Maternal mouse liver lipids 24 h after intratracheal LPS versus vehicle in late pregnancy (negative ion mode)

Pregnant mice on gestational day 17 received 1 µg E. coli lipopolysaccharide (LPS) or water vehicle into the trachea to model acute maternal lung inflammation. Maternal livers were collected 24 h later, as the acute response wanes. Lipids were measured by reversed-phase LC with ion-mobility QTOF mass spectrometry in negative mode.

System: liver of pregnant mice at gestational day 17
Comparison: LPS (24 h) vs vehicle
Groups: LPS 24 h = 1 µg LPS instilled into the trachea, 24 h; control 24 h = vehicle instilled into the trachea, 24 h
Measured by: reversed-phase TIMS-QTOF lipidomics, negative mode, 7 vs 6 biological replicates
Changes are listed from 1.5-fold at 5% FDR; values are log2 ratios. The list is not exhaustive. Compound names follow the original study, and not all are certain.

Of 517 compounds tested, 4 were higher and 11 lower in “LPS 24 h” than in “control 24 h”.

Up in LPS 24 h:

| name | log2 fold change | replicates agreeing |
| --- | --- | --- |
| PG 18:2/18:2 | +0.8 | 7/7 |
| PG 18:1_18:2 | +0.7 | 7/7 |
| PS 20:0_18:2 | +0.6 | 7/7 |
| PE 16:0_20:5;O | +0.6 | 7/7 |

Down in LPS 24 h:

| name | log2 fold change | replicates agreeing |
| --- | --- | --- |
| 11,12-EET | -3.2 | 5/5 |
| PG 44:10 | -1.1 | 7/7 |
| Cer 18:1;O2/26:5 | -1.1 | 7/7 |
| FA 20:3 | -0.9 | 7/7 |
| FA 24:6 | -0.8 | 7/7 |
| FA 22:5 | -0.8 | 7/7 |
| LPC 18:3 | -0.7 | 7/7 |
| PG O-34:2 | -0.6 | 7/7 |
| PG O-38:4 | -0.6 | 7/7 |

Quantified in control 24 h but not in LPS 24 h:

| compound | replicates detected |
| --- | --- |
| PC 16:0_16:1 | 5/6 |
| PC 42:6 | 5/6 |

Linoleate-containing phosphatidylglycerols (PG 18:2/18:2, PG 18:1_18:2) are higher. Several free polyunsaturated fatty acids (FA 20:3, FA 22:5, FA 24:6) are lower. Free fatty acids and oxylipins vary considerably between individual livers.